7-Methoxycoumarin

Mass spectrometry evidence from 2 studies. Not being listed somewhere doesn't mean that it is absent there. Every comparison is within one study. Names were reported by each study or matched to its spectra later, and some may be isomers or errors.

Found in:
* fruit (Eriobotrya japonica) [1 study]
* small intestine lumen (microbial community with Homo sapiens) [1 study]
* stool (microbial community with Homo sapiens) [1 study]